# Staphylococcus aureus pdhD, Dihydrolipoyl dehydrogenase

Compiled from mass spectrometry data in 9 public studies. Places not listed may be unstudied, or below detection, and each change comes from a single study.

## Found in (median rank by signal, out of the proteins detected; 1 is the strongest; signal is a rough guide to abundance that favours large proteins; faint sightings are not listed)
cultured cells — no. 21 of 960 (7 studies, 11 to 45)

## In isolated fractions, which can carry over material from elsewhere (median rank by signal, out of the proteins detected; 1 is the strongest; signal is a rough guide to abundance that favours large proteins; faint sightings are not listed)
cultured cells, cytoplasm — no. 17 of 730 (1 study)
cultured cells, insoluble fraction — no. 51 of 600 (1 study)